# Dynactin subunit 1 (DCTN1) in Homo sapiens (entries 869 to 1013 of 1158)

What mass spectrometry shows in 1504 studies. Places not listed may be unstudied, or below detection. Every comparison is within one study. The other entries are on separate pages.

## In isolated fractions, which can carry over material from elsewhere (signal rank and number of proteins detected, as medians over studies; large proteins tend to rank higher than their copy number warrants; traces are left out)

* K562 cells, NP-40-soluble fraction  rank 340 of 5400 (1 study)
* MCF-7 cells, extracellular vesicles  rank 210 of 2000 (2 studies, 200 to 230)
* Huh7 cells, cytoplasm  rank 360 of 5700 (1 study)
* fetal cortex cerebroids, cellular CHAPS-soluble fraction  rank 260 of 2700 (1 study)
* HEK293T cells, microsomes  rank 400 of 6400 (1 study)
* red blood cells, membranes  rank 180 of 1100 (1 study)
* fibroblasts, organelles  rank 450 of 6700 (1 study)
* primary NK cells, extracellular vesicles  rank 230 of 1700 (1 study)
* PC-3 cells, membranes  rank 380 of 4600 (1 study)
* breast adipose tissue, extracellular vesicles  rank 270 of 2300 (1 study)
* hippocampus, extracellular vesicles  rank 180 of 870 (1 study)
* Expi293F cells, extracellular vesicles  rank 320 of 2900 (1 study)
* hippocampus, lysis buffer extract  rank 400 of 4300 (1 study)
* lung cancer cell lines, culture medium  rank 400 of 4100 (1 study)
* iPSC-derived astrocytes, extracellular vesicles (Homo sapiens with JC polyomavirus)  rank 370 of 3600 (1 study)
* iPSC-derived astrocytes, extracellular vesicles  rank 400 of 3600 (1 study)
* aorta, anion exchange late peak  rank 240 of 1200 (1 study)
* HEK293 cells, soluble fraction  rank 470 of 4300 (1 study)
* seminal plasma, extracellular vesicles  rank 340 of 2200 (1 study)
* cerebral cortex, insoluble fraction  rank 250 of 1200 (1 study)
* cancer-associated fibroblasts, culture medium  rank 460 of 4100 (1 study)
* trophectoderm stem cells, extracellular vesicles  rank 350 of 2300 (1 study)
* Ewing sarcoma xenograft tumors, plasma membrane (Homo sapiens with Mus musculus)  rank 320 of 1800 (1 study)
* virions (Human betaherpesvirus 5 with Homo sapiens)  rank 360 of 2300 (2 studies, 280 to 450)
* SH-SY5Y cells, mitochondria  rank 420 of 3000 (1 study)
* HEK293 cells, cytosol  rank 460 of 3500 (1 study)
* metastatic melanoma tissue, extracellular vesicles  rank 620 of 6000 (1 study)
* HPDE cells, culture medium  rank 350 of 2000 (1 study)
* THP-1 cells, culture medium  rank 360 of 2000 (1 study)
* aorta, anion exchange early peak  rank 280 of 1200 (1 study)
* IMR-90 cells, insoluble fraction  rank 700 of 7300 (1 study)
* white matter, extracellular vesicles  rank 490 of 3500 (1 study)
* hippocampus, RIPA buffer extract  rank 540 of 4200 (1 study)
* MDA-MB-231 cells, culture medium  rank 440 of 2800 (2 studies, 250 to 630)
* rhabdomyosarcoma cells, membranes  rank 560 of 4500 (1 study)
* pancreatic cancer cell lines, culture medium  rank 550 of 4100 (1 study)
* cerebral organoids, extracellular vesicles  rank 300 of 1300 (1 study)
* iPSC-derived astrocytes, culture medium  rank 480 of 3100 (1 study)
* colorectal cancer cell lines, culture medium  rank 570 of 4100 (1 study)
* aorta, whole extract  rank 400 of 2000 (1 study)
* appendix, lysosome-enriched fraction  rank 420 of 2100 (1 study)
* MHCC97L cells, extracellular vesicles  rank 350 of 1500 (1 study)
* myotubes, culture medium  rank 460 of 2500 (1 study)
* HEK293T cells, FUS droplets  rank 450 of 2400 (1 study)
* HEK293 cells, nucleoplasm  rank 560 of 3700 (2 studies, 360 to 770)
* platelets, secretome  rank 410 of 1900 (1 study)
* brain white matter, myelin  rank 650 of 4600 (1 study)
* HAP1 cells, nucleus  rank 480 of 2400 (1 study)
* fibroblasts, nucleus  rank 790 of 6600 (1 study)
* HEK293T cells, extracellular vesicles  rank 460 of 2100 (3 studies, 440 to 610)
* fibroblasts, nucleus (Homo sapiens with Murine respirovirus)  rank 810 of 6600 (1 study)
* PANC-1 cells, culture medium  rank 540 of 2800 (1 study)
* keratinocytes, integrin adhesion complexes  rank 390 of 1500 (1 study)
* pancreatic stellate cells, culture medium  rank 480 of 2100 (1 study)
* glioblastoma cells, culture medium  rank 500 of 2300 (1 study)
* iPSC-derived motor neurons, synaptosomes  rank 610 of 3300 (1 study)
* SUIT-2 cells, culture medium  rank 460 of 1900 (1 study)
* HUVEC, culture medium  rank 600 of 3100 (1 study)
* MHCCLM3 cells, extracellular vesicles  rank 420 of 1500 (1 study)
* MIHA cells, extracellular vesicles  rank 460 of 1800 (1 study)
* HNSCC cell lines, culture medium  rank 610 of 3000 (1 study)
* AMO-1 cells, cell surface  rank 610 of 3000 (2 studies, 610 to 620)
* blood plasma, depleted of abundant proteins  rank 640 of 3100 (2 studies, 350 to 920)
* MIA PaCa-2 cells, membranes  rank 550 of 2300 (1 study)
* engineered vascular tissue, soluble extract  rank 1100 of 8100 (1 study)
* engineered vascular tissue, ECM-enriched extract (guanidine)  rank 1000 of 7800 (1 study)
* H1299 cells, nuclear inclusions  rank 680 of 3300 (1 study)
* BEAS-2B cells, nucleus  rank 710 of 3600 (1 study)
* aorta, heparin cation exchange peak  rank 520 of 1900 (1 study)
* LNCaP cells, extracellular vesicles  rank 750 of 3800 (1 study)
* KOPN-8 cells, cell surface  rank 560 of 2100 (1 study)
* ARH-77 cells, cell surface  rank 610 of 2500 (1 study)
* MM.1S cells, cell surface  rank 660 of 2900 (1 study)
* kidney organoids, cellular fraction  rank 780 of 4100 (1 study)
* LS1034 cells, culture medium  rank 930 of 5700 (1 study)
* vascular smooth muscle cells, extracellular vesicles  rank 770 of 3900 (1 study)
* MDA-MB-231 cells, nucleus  rank 860 of 4600 (1 study)
* HEK293 cells, exported nanoparticle-condensate complexes  rank 640 of 2500 (1 study)
* iPSC-derived cardiac fibroblast matrix, decellularized extracellular matrix  rank 1000 of 5700 (1 study)
* nasal epithelial cells, mucus  rank 850 of 4000 (1 study)
* HEK293 cells, mitochondria  rank 720 of 2900 (1 study)
* HEK293F cells, cytoplasm  rank 1000 of 5700 (1 study)
* MIA PaCa-2 cells, culture medium  rank 700 of 2600 (1 study)
* MRC-5 cells, membranes  rank 730 of 2800 (1 study)
* RPMI 8226 cells, cell surface  rank 800 of 3400 (1 study)
* MDS-L cells, nucleus  rank 680 of 2400 (1 study)
* HCT116 cells, cytoplasm  rank 760 of 3000 (2 studies, 600 to 930)
* PC-3 cells, extracellular vesicles  rank 840 of 3600 (1 study)
* bronchial epithelial cells, mucus  rank 880 of 4000 (1 study)
* L363 cells, cell surface  rank 770 of 3000 (1 study)
* dental pulp stem cells, culture medium  rank 680 of 2300 (1 study)
* retinal pigment epithelium, mitochondria-enriched fraction  rank 910 of 4100 (1 study)
* MOLM-14 cells, extracellular vesicles  rank 750 of 2800 (1 study)
* MDA-MB-468 cells, culture medium  rank 700 of 2400 (1 study)
* neuroblastoma xenograft, plasma membrane  rank 950 of 4400 (1 study)
* virions (Zaire ebolavirus with Homo sapiens)  rank 830 of 3300 (1 study)
* EBV B lymphoblastoid cells, cell surface  rank 760 of 2700 (1 study)
* K562 cells, lysosomal insoluble fraction  rank 870 of 3600 (1 study)
* HEK293 cells, polysome fractions 9-10  rank 790 of 2900 (1 study)
* NGP cells, plasma membrane  rank 1100 of 5500 (1 study)
* HEK293F cells, cytosol  rank 820 of 2900 (1 study)
* MDA-MB-231 cells, cytosol  rank 1000 of 4200 (1 study)
* foreskin fibroblasts, cytoplasm  rank 1200 of 5900 (1 study)
* pancreatic cancer cell lines, cell surface  rank 980 of 3600 (1 study)
* pancreatic ductal adenocarcinoma cells, secretome  rank 920 of 3100 (1 study)
* BEAS-2B cells, cytoplasm  rank 1000 of 3800 (1 study)
* K562 cells, lysosomes  rank 1000 of 3700 (1 study)
* retina, lysis buffer extract  rank 1100 of 4400 (1 study)
* naive pluripotent stem cells, chromatin  rank 1300 of 5600 (1 study)
* liver, microsomes  rank 1100 of 3800 (1 study)
* LAPC-4 cells, extracellular vesicles  rank 1400 of 5600 (1 study)
* IMR-90 cells, soluble fraction  rank 1700 of 7100 (1 study)
* glioblastoma cells, mitochondria-associated membranes  rank 1700 of 7500 (1 study)
* A549 cells, early endosomes (Homo sapiens with Influenza A virus)  rank 2200 of 7400 (1 study)

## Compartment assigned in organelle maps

* cytosol  NCI-H1975 cells, NCI-H2009 cells, NCI-H727 cells, THP-1 cells
* cytoplasm  MRC-5 cells, fibroblasts

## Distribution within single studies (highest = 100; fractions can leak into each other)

* HCC1143 cells 100, MDA-MB-157 cells 93, T47D cells 75, HCC1419 cells 70, down to CAL-51 cells 53
* SUM185PE cells 100, MDA-MB-231 cells 83, MDA-MB-453 cells 77, MDA-MB-468 cells 71, down to HCC2157 cells 32
* cortical neurons 100, neural progenitor cells 38, induced pluripotent stem cells 11
* hepatic stellate cells 100, liver sinusoidal endothelial cells 91, Kupffer cells 45, hepatocytes 22
* foreskin fibroblasts 100, embryoid bodies 57, induced pluripotent stem cells 43
* foreskin fibroblasts 100, embryoid bodies 67, embryonic stem cells 57
* foreskin fibroblasts 100, embryoid bodies 68, embryonic stem cells 58
* KOPN-8 cells cell surface 100, TOM-1 cells cell surface 84, EBV B lymphoblastoid cells cell surface 76, SUP-B15 cells cell surface 66, down to RS4;11 cells cell surface 17
* UT-7 cells 100, Kasumi-1 cells 99, NB4 cells 83, HEL92.1.7 cells 83, down to KG-1 cells 45
* TT cells 100, COR-L24 cells 92, KYSE-270 cells 37, SU.86.86 cells 24
* foreskin fibroblasts 100, 2102Ep cells 45, embryonic stem cells 38
* HFE cells 100, NUGC cells 42, MKN cells 41
* HUVEC 100, iPSC-derived endothelial cells 92, induced pluripotent stem cells 34
* fractions of trophectoderm stem cells: extracellular vesicles 100, whole 69, nanovesicles 11
* RPE1 cells 100, U2OS cells 74, HEK293T cells 68, HCT116 cells 43
* SNU-387 cells 100, HLE cells 96, HLF cells 80, PLC/PRF/5 cells 76, down to HepG2 cells 41
* HPAC cells 100, Panc 10.05 cells 91, PANC-1 cells 68, AsPC-1 cells 57, down to MIA PaCa-2 cells 53
* SNU-387 cells 100, HLE cells 97, HLF cells 81, PLC/PRF/5 cells 77, down to HepG2 cells 41
* PANC-1 cells 100, PANC-1 and stellate cell co-culture 90, pancreatic stellate cells 10
* SK-OV-3 cells 100, OVSAHO cells 90, CaOV3 cells 84, NIH:OVCAR-3 cells 81, down to A2780 cells 42
* fractions of neural stem cells: cytosol 100, whole 90, nucleus 31
* fractions of aorta: anion exchange late peak 100, anion exchange early peak 99, whole extract 31
* fractions of aorta: anion exchange late peak 100, whole extract 42, heparin cation exchange peak 28

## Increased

* bone marrow (immature) reticulocytes vs circulating reticulocytes, in human bone marrow reticulocytes vs human circulating reticulocytes isolated from peripheral blood: 2.3-fold (n=4)
* BT-549 triple-negative breast cancer cells vs non-tumorigenic MCF-10A cells, in human BT-549 breast cancer cells vs human MCF-10A breast epithelial cells: 1.8-fold (n=9)
* SARS-CoV-2 infection (24 h) vs mock, in human Calu-3 cells: 1.4-fold (n=3)
* day 43 vs day 0 of differentiation, in human cerebral organoids derived from stem cells: 1.7-fold (n=4)
* day 70 vs day 0 of differentiation, in human cerebral organoids derived from stem cells: 1.9-fold (n=4)
* day 120 vs day 0 of differentiation, in human cerebral organoids derived from stem cells: 1.8-fold (n=4)